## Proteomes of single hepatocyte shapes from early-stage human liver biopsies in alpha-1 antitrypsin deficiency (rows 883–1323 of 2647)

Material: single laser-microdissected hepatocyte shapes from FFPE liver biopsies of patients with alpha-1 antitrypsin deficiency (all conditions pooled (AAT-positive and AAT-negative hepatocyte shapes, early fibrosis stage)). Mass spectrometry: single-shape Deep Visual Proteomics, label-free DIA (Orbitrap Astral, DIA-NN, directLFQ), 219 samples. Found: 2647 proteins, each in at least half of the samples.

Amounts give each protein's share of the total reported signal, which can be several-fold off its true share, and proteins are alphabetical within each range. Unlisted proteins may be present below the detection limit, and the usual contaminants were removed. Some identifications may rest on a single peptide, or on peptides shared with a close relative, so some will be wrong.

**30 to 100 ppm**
A1BG (Alpha-1B-glycoprotein) [P04217]; AADAT (Kynurenine/alpha-aminoadipate aminotransferase, mitochondrial) [Q8N5Z0]; ABCB1 (ATP-dependent translocase ABCB1) [P08183]; ABCC6 (ATP-binding cassette sub-family C member 6) [O95255]; ABCE1 (ATP-binding cassette sub-family E member 1) [P61221]; ABHD10 (Palmitoyl-protein thioesterase ABHD10, mitochondrial) [Q9NUJ1]; ACBD5 (Acyl-CoA-binding domain-containing protein 5) [Q5T8D3]; ACLY (ATP-citrate synthase) [P53396]; ACP1 (Low molecular weight phosphotyrosine protein phosphatase) [P24666]; ACSF2 (Medium-chain acyl-CoA ligase ACSF2, mitochondrial) [Q96CM8]; ACSL5 (Long-chain-fatty-acid--CoA ligase 5) [Q9ULC5]; ACSS2 (Acetyl-coenzyme A synthetase, cytoplasmic) [Q9NR19]; ACTR2 (Actin-related protein 2) [P61160]; ADHFE1 (Hydroxyacid-oxoacid transhydrogenase, mitochondrial) [Q8IWW8].
ADI1 (Acireductone dioxygenase) [Q9BV57]; AFDN (Afadin) [P55196]; AFG3L2 (Mitochondrial inner membrane m-AAA protease component AFG3L2) [Q9Y4W6]; AFMID (Kynurenine formamidase) [Q63HM1]; AIMP2 (Aminoacyl tRNA synthase complex-interacting multifunctional protein 2) [Q13155]; AKAP1 (A-kinase anchor protein 1, mitochondrial) [Q92667]; ALDH16A1 (Aldehyde dehydrogenase family 16 member A1) [Q8IZ83]; ALDOC (Fructose-bisphosphate aldolase C) [P09972]; ALYREF (THO complex subunit 4) [Q86V81]; AMACR (Alpha-methylacyl-CoA racemase) [Q9UHK6]; AMT (Aminomethyltransferase, mitochondrial) [P48728]; ANXA1 (Annexin A1) [P04083]; ANXA11 (Annexin A11) [P50995]; AOC3 (Amine oxidase [copper-containing] 3) [Q16853].
AP1B1 (AP-1 complex subunit beta-1) [Q10567]; AP2B1 (AP-2 complex subunit beta) [P63010]; AP2M1 (AP-2 complex subunit mu) [Q96CW1]; AP2S1 (AP-2 complex subunit sigma) [P53680]; API5 (Apoptosis inhibitor 5) [Q9BZZ5]; APOL2 (Apolipoprotein L2) [Q9BQE5]; ARHGAP1 (Rho GTPase-activating protein 1) [Q07960]; ARHGDIA (Rho GDP-dissociation inhibitor 1) [P52565]; ARL6IP5 (PRA1 family protein 3) [O75915]; ARPC1B (Actin-related protein 2/3 complex subunit 1B) [O15143]; ARPC5 (Actin-related protein 2/3 complex subunit 5) [O15511]; ARSL (Arylsulfatase L) [P51690]; ASMTL (Probable bifunctional dTTP/UTP pyrophosphatase/methyltransferase protein) [O95671]; ASPH (Aspartyl/asparaginyl beta-hydroxylase) [Q12797].
ATAD3A (ATPase family AAA domain-containing protein 3A) [Q9NVI7]; ATL3 (Atlastin-3) [Q6DD88]; ATP6V1A (V-type proton ATPase catalytic subunit A) [P38606]; AUH (Methylglutaconyl-CoA hydratase, mitochondrial) [Q13825]; AZGP1 (Zinc-alpha-2-glycoprotein) [P25311]; BANF1 (Barrier-to-autointegration factor) [O75531]; BCLAF1 (Bcl-2-associated transcription factor 1) [Q9NYF8]; BDH2 (Dehydrogenase/reductase SDR family member 6) [Q9BUT1]; BGN (Biglycan) [P21810]; BHLHE41 (Class E basic helix-loop-helix protein 41) [Q9C0J9]; BPNT1 (3'(2'),5'-bisphosphate nucleotidase 1) [O95861]; BUB3 (Mitotic checkpoint protein BUB3) [O43684]; C4A (Complement C4-A) [P0C0L4]; C4BPA (C4b-binding protein alpha chain) [P04003].
C8orf82 (UPF0598 protein C8orf82) [Q6P1X6]; CA1 (Carbonic anhydrase 1) [P00915]; CAMK2D (Calcium/calmodulin-dependent protein kinase type II subunit delta) [Q13557]; CAP1 (Adenylyl cyclase-associated protein 1) [Q01518]; CAPNS1 (Calpain small subunit 1) [P04632]; CAPNS2 (Calpain small subunit 2) [Q96L46]; CAPZB (F-actin-capping protein subunit beta) [P47756]; CARHSP1 (Calcium-regulated heat-stable protein 1) [Q9Y2V2]; CCS (Copper chaperone for superoxide dismutase) [O14618]; CCT4 (T-complex protein 1 subunit delta) [P50991]; CDH2 (Cadherin-2) [P19022]; CDK5RAP3 (CDK5 regulatory subunit-associated protein 3) [Q96JB5]; CFB (Complement factor B) [P00751]; CFL2 (Cofilin-2) [Q9Y281].
CGN (Cingulin) [Q9P2M7]; CGNL1 (Cingulin-like protein 1) [Q0VF96]; CLIC4 (Chloride intracellular channel protein 4) [Q9Y696]; CLPX (ATP-dependent clpX-like chaperone, mitochondrial) [O76031]; CLTA (Clathrin light chain A) [P09496]; CLUH (Clustered mitochondria protein homolog) [O75153]; CNN3 (Calponin-3) [Q15417]; CNP (2',3'-cyclic-nucleotide 3'-phosphodiesterase) [P09543]; CNPY2 (Protein canopy homolog 2) [Q9Y2B0]; COL18A1 (Collagen alpha-1(XVIII) chain) [P39060]; COL4A2 (Collagen alpha-2(IV) chain) [P08572]; COPE (Coatomer subunit epsilon) [O14579]; COPZ1 (Coatomer subunit zeta-1) [P61923]; COQ8A (Atypical kinase COQ8A, mitochondrial) [Q8NI60].
COX6B1 (Cytochrome c oxidase subunit 6B1) [P14854]; COX7A2 (Cytochrome c oxidase subunit 7A2, mitochondrial) [P14406]; CPNE1 (Copine-1) [Q99829]; CPNE3 (Copine-3) [O75131]; CPPED1 (Serine/threonine-protein phosphatase CPPED1) [Q9BRF8]; CPSF6 (Cleavage and polyadenylation specificity factor subunit 6) [Q16630]; CSE1L (Exportin-2) [P55060]; CST6 (Cystatin-M) [Q15828]; CTSC (Dipeptidyl peptidase 1) [P53634]; CTTN (Src substrate cortactin) [Q14247]; CUTA (Protein CutA) [O60888]; CYB5R1 (NADH-cytochrome b5 reductase 1) [Q9UHQ9]; CYP2B6 (Cytochrome P450 2B6) [P20813]; CYP4F3 (Cytochrome P450 4F3) [Q08477].
CYP51A1 (Lanosterol 14-alpha demethylase) [Q16850]; DAD1 (Dolichyl-diphosphooligosaccharide--protein glycosyltransferase subunit DAD1) [P61803]; DBNL (Drebrin-like protein) [Q9UJU6]; DCAF11 (DDB1- and CUL4-associated factor 11) [Q8TEB1]; DCTN1 (Dynactin subunit 1) [Q14203]; DDAH1 (N(G),N(G)-dimethylarginine dimethylaminohydrolase 1) [O94760]; DDI2 (Protein DDI1 homolog 2) [Q5TDH0]; DDRGK1 (DDRGK domain-containing protein 1) [Q96HY6]; DDX1 (ATP-dependent RNA helicase DDX1) [Q92499]; DDX5 (Probable ATP-dependent RNA helicase DDX5) [P17844]; DERA (Deoxyribose-phosphate aldolase) [Q9Y315]; DHCR24 (Delta(24)-sterol reductase) [Q15392]; DHRS7 (Dehydrogenase/reductase SDR family member 7) [Q9Y394]; DHTKD1 (2-oxoadipate dehydrogenase complex component E1) [Q96HY7].
DIAPH1 (Protein diaphanous homolog 1) [O60610]; DLAT (Dihydrolipoyllysine-residue acetyltransferase component of pyruvate dehydrogenase complex, mitochondrial) [P10515]; DNAJA3 (DnaJ homolog subfamily A member 3, mitochondrial) [Q96EY1]; DPP3 (Dipeptidyl peptidase 3) [Q9NY33]; DPP7 (Dipeptidyl peptidase 2) [Q9UHL4]; DPYD (Dihydropyrimidine dehydrogenase [NADP(+)]) [Q12882]; DPYSL2 (Dihydropyrimidinase-related protein 2) [Q16555]; ECM1 (Extracellular matrix protein 1) [Q16610]; EFTUD2 (116 kDa U5 small nuclear ribonucleoprotein component) [Q15029]; EHD1 (EH domain-containing protein 1) [Q9H4M9]; EIF3A (Eukaryotic translation initiation factor 3 subunit A) [Q14152]; EIF3B (Eukaryotic translation initiation factor 3 subunit B) [P55884]; EIF3CL/EIF3C (Eukaryotic translation initiation factor 3 subunit C-like protein) [B5ME19]; EIF3D (Eukaryotic translation initiation factor 3 subunit D) [O15371].
EIF3F (Eukaryotic translation initiation factor 3 subunit F) [O00303]; EIF3G (Eukaryotic translation initiation factor 3 subunit G) [O75821]; EIF5 (Eukaryotic translation initiation factor 5) [P55010]; EIF5A (Eukaryotic translation initiation factor 5A-1) [P63241]; EMD (Emerin) [P50402]; ERH (Enhancer of rudimentary homolog) [P84090]; ESYT1 (Extended synaptotagmin-1) [Q9BSJ8]; ETF1 (Eukaryotic peptide chain release factor subunit 1) [P62495]; EWSR1 (RNA-binding protein EWS) [Q01844]; F9 (Coagulation factor IX) [P00740]; FAM120A (Constitutive coactivator of PPAR-gamma-like protein 1) [Q9NZB2]; FBN1 (Fibrillin-1) [P35555]; FGGY (FGGY carbohydrate kinase domain-containing protein) [Q96C11]; FKBP11 (Peptidyl-prolyl cis-trans isomerase FKBP11) [Q9NYL4].
FKBP4 (Peptidyl-prolyl cis-trans isomerase FKBP4) [Q02790]; FN3K (Fructosamine-3-kinase) [Q9H479]; FSCN1 (Fascin) [Q16658]; FUBP1 (Far upstream element-binding protein 1) [Q96AE4]; G3BP1 (Ras GTPase-activating protein-binding protein 1) [Q13283]; GALE (UDP-glucose 4-epimerase) [Q14376]; GARS1 (Glycine--tRNA ligase) [P41250]; GART (Trifunctional purine biosynthetic protein adenosine-3) [P22102]; GBA3 (Cytosolic beta-glucosidase) [Q9H227]; GFM1 (Elongation factor G, mitochondrial) [Q96RP9]; GFUS (GDP-L-fucose synthase) [Q13630]; GGH (Gamma-glutamyl hydrolase) [Q92820]; GLB1 (Beta-galactosidase) [P16278]; GLRX3 (Glutaredoxin-3) [O76003].
GMPPA (Mannose-1-phosphate guanylyltransferase regulatory subunit alpha) [Q96IJ6]; GMPPB (Mannose-1-phosphate guanylyltransferase catalytic subunit beta) [Q9Y5P6]; GNE (Bifunctional UDP-N-acetylglucosamine 2-epimerase/N-acetylmannosamine kinase) [Q9Y223]; GPHN (Gephyrin) [Q9NQX3]; GPX1 (Glutathione peroxidase 1) [P07203]; GSDMD (Gasdermin-D) [P57764]; GSN (Gelsolin) [P06396]; H1-10 (Histone H1.10) [Q92522]; H2BC26 (Histone H2B type 3-B) [Q8N257]; HACD3 (Very-long-chain (3R)-3-hydroxyacyl-CoA dehydratase 3) [Q9P035]; HACL1 (2-hydroxyacyl-CoA lyase 1) [Q9UJ83]; HAO2 (2-Hydroxyacid oxidase 2) [Q9NYQ3]; HARS1 (Histidine--tRNA ligase, cytoplasmic) [P12081]; HDAC6 (Protein deacetylase HDAC6) [Q9UBN7].
HDHD3 (Haloacid dehalogenase-like hydrolase domain-containing protein 3) [Q9BSH5]; HEBP1 (Heme-binding protein 1) [Q9NRV9]; HEBP2 (Heme-binding protein 2) [Q9Y5Z4]; HEXA (Beta-hexosaminidase subunit alpha) [P06865]; HINT1 (Adenosine 5'-monophosphoramidase HINT1) [P49773]; HMGB1 (High mobility group protein B1) [P09429]; HNRNPA0 (Heterogeneous nuclear ribonucleoprotein A0) [Q13151]; HNRNPDL (Heterogeneous nuclear ribonucleoprotein D-like) [O14979]; HNRNPF (Heterogeneous nuclear ribonucleoprotein F) [P52597]; HNRNPH1 (Heterogeneous nuclear ribonucleoprotein H) [P31943]; HNRNPR (Heterogeneous nuclear ribonucleoprotein R) [O43390]; HNRNPUL2 (Heterogeneous nuclear ribonucleoprotein U-like protein 2) [Q1KMD3]; HRG (Histidine-rich glycoprotein) [P04196]; HSD17B11 (Estradiol 17-beta-dehydrogenase 11) [Q8NBQ5].
HSPA4 (Heat shock 70 kDa protein 4) [P34932]; IARS1 (Isoleucine--tRNA ligase, cytoplasmic) [P41252]; IBA57 (Iron-sulfur cluster assembly factor IBA57, mitochondrial) [Q5T440]; IDH3A (Isocitrate dehydrogenase [NAD] subunit alpha, mitochondrial) [P50213]; IDI1 (Isopentenyl-diphosphate Delta-isomerase 1) [Q13907]; IGHG2 (Immunoglobulin heavy constant gamma 2) [P01859]; IGHM (Immunoglobulin heavy constant mu) [P01871]; IGKC (Immunoglobulin kappa constant) [P01834]; ILF2 (Interleukin enhancer-binding factor 2) [Q12905]; IQGAP1 (Ras GTPase-activating-like protein IQGAP1) [P46940]; ITGA1 (Integrin alpha-1) [P56199]; ITGB1 (Integrin beta-1) [P05556]; ITIH1 (Inter-alpha-trypsin inhibitor heavy chain H1) [P19827]; ITIH2 (Inter-alpha-trypsin inhibitor heavy chain H2) [P19823].
ITIH4 (Inter-alpha-trypsin inhibitor heavy chain H4) [Q14624]; ITPR2 (Inositol 1,4,5-trisphosphate-gated calcium channel ITPR2) [Q14571]; KGD4 (Alpha-ketoglutarate dehydrogenase component 4) [P82909]; KHDRBS1 (KH domain-containing, RNA-binding, signal transduction-associated protein 1) [Q07666]; KPNB1 (Importin subunit beta-1) [Q14974]; KYNU (Kynureninase) [Q16719]; LACTB (Serine beta-lactamase-like protein LACTB, mitochondrial) [P83111]; LAMP1 (Lysosome-associated membrane glycoprotein 1) [P11279]; LAMP2 (Lysosome-associated membrane glycoprotein 2) [P13473]; LANCL1 (Glutathione S-transferase LANCL1) [O43813]; LARS1 (Leucine--tRNA ligase, cytoplasmic) [Q9P2J5]; LDHB (L-lactate dehydrogenase B chain) [P07195]; LGALS7 (Galectin-7) [P47929]; LPA (Apolipoprotein(a)) [P08519].
LPCAT3 (Lysophospholipid acyltransferase 5) [Q6P1A2]; LRRC59 (Leucine-rich repeat-containing protein 59) [Q96AG4]; LUC7L2 (Putative RNA-binding protein Luc7-like 2) [Q9Y383]; LUM (Lumican) [P51884]; MAIP1 (m-AAA protease-interacting protein 1, mitochondrial) [Q8WWC4]; MAT2A (S-adenosylmethionine synthase isoform type-2) [P31153]; MCEE (Methylmalonyl-CoA epimerase, mitochondrial) [Q96PE7]; MCFD2 (Multiple coagulation factor deficiency protein 2) [Q8NI22]; MEMO1 (Protein MEMO1) [Q9Y316]; MESD (LRP chaperone MESD) [Q14696]; MGST1 (Microsomal glutathione S-transferase 1) [P10620]; MGST3 (Glutathione S-transferase 3, mitochondrial) [O14880]; MIA3 (Transport and Golgi organization protein 1 homolog) [Q5JRA6]; MMAA (Methylmalonic aciduria type A protein, mitochondrial) [Q8IVH4].
MRPL12 (Large ribosomal subunit protein bL12m) [P52815]; MTHFS (5-formyltetrahydrofolate cyclo-ligase) [P49914]; MVK (Mevalonate kinase) [Q03426]; MVP (Major vault protein) [Q14764]; MYDGF (Myeloid-derived growth factor) [Q969H8]; MYL9 (Myosin regulatory light polypeptide 9) [P24844]; MYLK (Myosin light chain kinase, smooth muscle) [Q15746]; MYO18A (Unconventional myosin-XVIIIa) [Q92614]; MYO1C (Unconventional myosin-Ic) [O00159]; NAGK (N-acetyl-D-glucosamine kinase) [Q9UJ70]; NAP1L4 (Nucleosome assembly protein 1-like 4) [Q99733]; NARS1 (Asparagine--tRNA ligase, cytoplasmic) [O43776]; NASP (Nuclear autoantigenic sperm protein) [P49321]; NAXD (ATP-dependent (S)-NAD(P)H-hydrate dehydratase) [Q8IW45].
NAXE (NAD(P)H-hydrate epimerase) [Q8NCW5]; NCCRP1 (F-box only protein 50) [Q6ZVX7]; NCLN (BOS complex subunit NCLN) [Q969V3]; NDUFA10 (NADH dehydrogenase [ubiquinone] 1 alpha subcomplex subunit 10, mitochondrial) [O95299]; NDUFA2 (NADH dehydrogenase [ubiquinone] 1 alpha subcomplex subunit 2) [O43678]; NDUFA5 (NADH dehydrogenase [ubiquinone] 1 alpha subcomplex subunit 5) [Q16718]; NDUFB10 (NADH dehydrogenase [ubiquinone] 1 beta subcomplex subunit 10) [O96000]; NDUFB4 (NADH dehydrogenase [ubiquinone] 1 beta subcomplex subunit 4) [O95168]; NDUFB9 (NADH dehydrogenase [ubiquinone] 1 beta subcomplex subunit 9) [Q9Y6M9]; NDUFS2 (NADH dehydrogenase [ubiquinone] iron-sulfur protein 2, mitochondrial) [O75306]; NDUFS6 (NADH dehydrogenase [ubiquinone] iron-sulfur protein 6, mitochondrial) [O75380]; NDUFS8 (NADH dehydrogenase [ubiquinone] iron-sulfur protein 8, mitochondrial) [O00217]; NIT1 (Deaminated glutathione amidase) [Q86X76]; NLN (Neurolysin, mitochondrial) [Q9BYT8].
NME2 (Nucleoside diphosphate kinase B) [P22392]; NOP56 (Nucleolar protein 56) [O00567]; NOP58 (Nucleolar protein 58) [Q9Y2X3]; NQO2 (Ribosyldihydronicotinamide dehydrogenase [quinone]) [P16083]; NSDHL (Sterol-4-alpha-carboxylate 3-dehydrogenase, decarboxylating) [Q15738]; NSF (Vesicle-fusing ATPase) [P46459]; NUDC (Nuclear migration protein nudC) [Q9Y266]; NUTF2 (Nuclear transport factor 2) [P61970]; ODAD3 (Outer dynein arm-docking complex subunit 3) [A5D8V7]; OGDHL (2-oxoglutarate dehydrogenase-like, mitochondrial) [Q9ULD0]; OLA1 (Obg-like ATPase 1) [Q9NTK5]; ORM2 (Alpha-1-acid glycoprotein 2) [P19652]; PABPC4 (Polyadenylate-binding protein 4) [Q13310]; PABPN1 (Polyadenylate-binding protein 2) [Q86U42].
PAFAH1B1 (Platelet-activating factor acetylhydrolase IB subunit beta) [P43034]; PAFAH1B2 (Platelet-activating factor acetylhydrolase IB subunit alpha2) [P68402]; PALM3 (Paralemmin-3) [A6NDB9]; PARP1 (Poly [ADP-ribose] polymerase 1) [P09874]; PARVA (Alpha-parvin) [Q9NVD7]; PCMT1 (Protein-L-isoaspartate(D-aspartate) O-methyltransferase) [P22061]; PDAP1 (28 kDa heat- and acid-stable phosphoprotein) [Q13442]; PDCD6 (Programmed cell death protein 6) [O75340]; PDHA1 (Pyruvate dehydrogenase E1 component subunit alpha, somatic form, mitochondrial) [P08559]; PDHB (Pyruvate dehydrogenase E1 component subunit beta, mitochondrial) [P11177]; PDLIM2 (PDZ and LIM domain protein 2) [Q96JY6]; PDXK (Pyridoxal kinase) [O00764]; PDZK1 (Na(+)/H(+) exchange regulatory cofactor NHE-RF3) [Q5T2W1]; PEPD (Xaa-Pro dipeptidase) [P12955].
PGAM5 (Serine/threonine-protein phosphatase PGAM5, mitochondrial) [Q96HS1]; PGM2 (Phosphopentomutase) [Q96G03]; PGM3 (Phosphoacetylglucosamine mutase) [O95394]; PHKB (Phosphorylase b kinase regulatory subunit beta) [Q93100]; PHKG2 (Phosphorylase b kinase gamma catalytic chain, liver/testis isoform) [P15735]; PHYHD1 (Phytanoyl-CoA dioxygenase domain-containing protein 1) [Q5SRE7]; PIK3AP1 (Phosphoinositide 3-kinase adapter protein 1) [Q6ZUJ8]; PITHD1 (PITH domain-containing protein 1) [Q9GZP4]; PKM (Pyruvate kinase PKM) [P14618]; PKP2 (Plakophilin-2) [Q99959]; PLG (Plasminogen) [P00747]; PLPBP (Pyridoxal phosphate homeostasis protein) [O94903]; PMM2 (Phosphomannomutase 2) [O15305]; PMPCA (Mitochondrial-processing peptidase subunit alpha) [Q10713].
PMPCB (Mitochondrial-processing peptidase subunit beta) [O75439]; PON2 (Serum paraoxonase/arylesterase 2) [Q15165]; PPA1 (Inorganic pyrophosphatase) [Q15181]; PPP1CA (Serine/threonine-protein phosphatase PP1-alpha catalytic subunit) [P62136]; PPP1R7 (Protein phosphatase 1 regulatory subunit 7) [Q15435]; PPP2CA/PPP2CB (Serine/threonine-protein phosphatase 2A catalytic subunit alpha isoform) [P67775]; PRCP (Lysosomal Pro-X carboxypeptidase) [P42785]; PRELP (Prolargin) [P51888]; PRKACB (cAMP-dependent protein kinase catalytic subunit beta) [P22694]; PRKAR1A (cAMP-dependent protein kinase type I-alpha regulatory subunit) [P10644]; PRPF19 (Pre-mRNA-processing factor 19) [Q9UMS4]; PRPF8 (Pre-mRNA-processing-splicing factor 8) [Q6P2Q9]; PRPS1 (Ribose-phosphate pyrophosphokinase 1) [P60891]; PRPS2 (Ribose-phosphate pyrophosphokinase 2) [P11908].
PRRC1 (Protein PRRC1) [Q96M27]; PSMB4 (Proteasome subunit beta type-4) [P28070]; PSMB8 (Proteasome subunit beta type-8) [P28062]; PSMD12 (26S proteasome non-ATPase regulatory subunit 12) [O00232]; PSMD13 (26S proteasome non-ATPase regulatory subunit 13) [Q9UNM6]; PSMD4 (26S proteasome non-ATPase regulatory subunit 4) [P55036]; PSMD5 (26S proteasome non-ATPase regulatory subunit 5) [Q16401]; PSMD6 (26S proteasome non-ATPase regulatory subunit 6) [Q15008]; PSMD7 (26S proteasome non-ATPase regulatory subunit 7) [P51665]; PSMD8 (26S proteasome non-ATPase regulatory subunit 8) [P48556]; PTGES3 (Prostaglandin E synthase 3) [Q15185]; PTPN6 (Tyrosine-protein phosphatase non-receptor type 6) [P29350]; PURA (Transcriptional activator protein Pur-alpha) [Q00577]; RAB1A (Ras-related protein Rab-1A) [P62820].
RAB2A (Ras-related protein Rab-2A) [P61019]; RAB33B (Ras-related protein Rab-33B) [Q9H082]; RAB8A (Ras-related protein Rab-8A) [P61006]; RALY (RNA-binding protein Raly) [Q9UKM9]; RANBP1 (Ran-specific GTPase-activating protein) [P43487]; RETSAT (All-trans-retinol 13,14-reductase) [Q6NUM9]; RMDN2 (Regulator of microtubule dynamics protein 2) [Q96LZ7]; RMDN3 (Regulator of microtubule dynamics protein 3) [Q96TC7]; RO60 (RNA-binding protein RO60) [P10155]; RPL10 (Large ribosomal subunit protein uL16) [P27635]; RPL17 (Large ribosomal subunit protein uL22) [P18621]; RPL38 (Large ribosomal subunit protein eL38) [P63173]; RPL5 (Large ribosomal subunit protein uL18) [P46777]; RPRD1B (Regulation of nuclear pre-mRNA domain-containing protein 1B) [Q9NQG5].
RPS11 (Small ribosomal subunit protein uS17) [P62280]; RPS12 (Small ribosomal subunit protein eS12) [P25398]; RPS17 (Small ribosomal subunit protein eS17) [P08708]; RPS23 (Small ribosomal subunit protein uS12) [P62266]; RTRAF (RNA transcription, translation and transport factor protein) [Q9Y224]; RUVBL2 (RuvB-like 2) [Q9Y230]; SACM1L (Phosphatidylinositol-3-phosphatase SAC1) [Q9NTJ5]; SAFB (Scaffold attachment factor B1) [Q15424]; SARNP (SAP domain-containing ribonucleoprotein) [P82979]; SARS1 (Serine--tRNA ligase, cytoplasmic) [P49591]; SAT2 (Thialysine N-epsilon-acetyltransferase) [Q96F10]; SBDS (Ribosome maturation protein SBDS) [Q9Y3A5]; SCARB1 (Scavenger receptor class B member 1) [Q8WTV0]; SDS (L-serine dehydratase/L-threonine deaminase) [P20132].
SEC11A (Signal peptidase complex catalytic subunit SEC11A) [P67812]; SEC13 (Protein SEC13 homolog) [P55735]; SEC16A (Protein transport protein Sec16A) [O15027]; SEC24A (Protein transport protein Sec24A) [O95486]; SEC24C (Protein transport protein Sec24C) [P53992]; SELENOO (Protein adenylyltransferase SelO, mitochondrial) [Q9BVL4]; SEPHS2 (Selenide, water dikinase 2) [Q99611]; SEPSECS (O-phosphoseryl-tRNA(Sec) selenium transferase) [Q9HD40]; SEPTIN11 (Septin-11) [Q9NVA2]; SEPTIN2 (Septin-2) [Q15019]; SEPTIN9 (Septin-9) [Q9UHD8]; SERPINA12 (Serpin A12) [Q8IW75]; SERPING1 (Plasma protease C1 inhibitor) [P05155]; SET (Protein SET) [Q01105].
SF3B1 (Splicing factor 3B subunit 1) [O75533]; SF3B2 (Splicing factor 3B subunit 2) [Q13435]; SF3B3 (Splicing factor 3B subunit 3) [Q15393]; SIRT5 (NAD-dependent protein deacylase sirtuin-5, mitochondrial) [Q9NXA8]; SLC25A11 (Mitochondrial 2-oxoglutarate/malate carrier protein) [Q02978]; SLC25A18 (Mitochondrial glutamate carrier 2) [Q9H1K4]; SLC25A20 (Mitochondrial carnitine/acylcarnitine carrier protein) [O43772]; SLC25A4 (ADP/ATP translocase 1) [P12235]; SLC37A4 (Glucose-6-phosphate exchanger SLC37A4) [O43826]; SLC38A3 (Sodium-coupled neutral amino acid transporter 3) [Q99624]; SLCO1B1 (Solute carrier organic anion transporter family member 1B1) [Q9Y6L6]; SNRPD1 (Small nuclear ribonucleoprotein Sm D1) [P62314]; SNRPD2 (Small nuclear ribonucleoprotein Sm D2) [P62316]; SNU13 (NHP2-like protein 1) [P55769].
SNX2 (Sorting nexin-2) [O60749]; SORBS1 (Sorbin and SH3 domain-containing protein 1) [Q9BX66]; SORBS2 (Sorbin and SH3 domain-containing protein 2) [O94875]; SRI (Sorcin) [P30626]; SRPRB (Signal recognition particle receptor subunit beta) [Q9Y5M8]; SRSF1 (Serine/arginine-rich splicing factor 1) [Q07955]; SRSF6 (Serine/arginine-rich splicing factor 6) [Q13247]; SSR3 (Translocon-associated protein subunit gamma) [Q9UNL2]; STAT1 (Signal transducer and activator of transcription 1-alpha/beta) [P42224]; STAT3 (Signal transducer and activator of transcription 3) [P40763]; STEAP3 (Metalloreductase STEAP3) [Q658P3]; SUMO4 (Small ubiquitin-related modifier 4) [Q6EEV6]; SUOX (Sulfite oxidase, mitochondrial) [P51687]; TARDBP (TAR DNA-binding protein 43) [Q13148].
TARS2 (Threonine--tRNA ligase, mitochondrial) [Q9BW92]; TFAM (Transcription factor A, mitochondrial) [Q00059]; THNSL1 (Threonine synthase-like 1) [Q8IYQ7]; THRAP3 (Thyroid hormone receptor-associated protein 3) [Q9Y2W1]; TIMM13 (Mitochondrial import inner membrane translocase subunit Tim13) [Q9Y5L4]; TJP1 (Tight junction protein 1) [Q07157]; TMA7 (Translation machinery-associated protein 7) [Q9Y2S6]; TMED4 (Transmembrane emp24 domain-containing protein 4) [Q7Z7H5]; TMED7 (Transmembrane emp24 domain-containing protein 7) [Q9Y3B3]; TMEM43 (Transmembrane protein 43) [Q9BTV4]; TMPO (Lamina-associated polypeptide 2, isoform alpha) [P42166]; TMT1B (Thiol S-methyltransferase TMT1B) [Q6UX53]; TMX1 (Thioredoxin-related transmembrane protein 1) [Q9H3N1]; TNC (Tenascin) [P24821].
TNKS1BP1 (182 kDa tankyrase-1-binding protein) [Q9C0C2]; TNPO1 (Transportin-1) [Q92973]; TOLLIP (Toll-interacting protein) [Q9H0E2]; TOR1AIP1 (Torsin-1A-interacting protein 1) [Q5JTV8]; TPM1 (Tropomyosin alpha-1 chain) [P09493]; TPP2 (Tripeptidyl-peptidase 2) [P29144]; TPR (Nucleoprotein TPR) [P12270]; TRIM25 (E3 ubiquitin/ISG15 ligase TRIM25) [Q14258]; TRIM28 (Transcription intermediary factor 1-beta) [Q13263]; TSTD1 (Thiosulfate:glutathione sulfurtransferase) [Q8NFU3]; TTR (Transthyretin) [P02766]; U2AF1 (Splicing factor U2AF 35 kDa subunit) [Q01081]; U2AF2 (Splicing factor U2AF 65 kDa subunit) [P26368]; UBE2N/UBE2NL (Ubiquitin-conjugating enzyme E2 N) [P61088].
UFM1 (Ubiquitin-fold modifier 1) [P61960]; UGT1A3 (UDP-glucuronosyltransferase 1A3) [P35503]; UQCRB (Cytochrome b-c1 complex subunit 7) [P14927]; USP14 (Ubiquitin carboxyl-terminal hydrolase 14) [P54578]; USP7 (Ubiquitin carboxyl-terminal hydrolase 7) [Q93009]; USP9X (Ubiquitin carboxyl-terminal hydrolase 9X) [Q93008]; VDAC2 (Non-selective voltage-gated ion channel VDAC2) [P45880]; VPS35 (Vacuolar protein sorting-associated protein 35) [Q96QK1]; XYLB (Xylulose kinase) [O75191]; YARS1 (Tyrosine--tRNA ligase, cytoplasmic) [P54577].

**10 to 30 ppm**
C5 (Complement C5) [P01031]; COQ5 (2-methoxy-6-polyprenyl-1,4-benzoquinol methylase, mitochondrial) [Q5HYK3]; EEA1 (Early endosome antigen 1) [Q15075]; EIF3E (Eukaryotic translation initiation factor 3 subunit E) [P60228]; EPS8L2 (Epidermal growth factor receptor kinase substrate 8-like protein 2) [Q9H6S3]; FKBP5 (Peptidyl-prolyl cis-trans isomerase FKBP5) [Q13451]; GAMT (Guanidinoacetate N-methyltransferase) [Q14353]; GSTZ1 (Maleylacetoacetate isomerase) [O43708]; IGKV3-7/IGKV3D-7/IGKV3-15 (Probable non-functional immunoglobulin kappa variable 3-7) [A0A075B6H7]; PIN4 (Peptidyl-prolyl cis-trans isomerase NIMA-interacting 4) [Q9Y237]; TOMM20 (Mitochondrial import receptor subunit TOM20 homolog) [Q15388].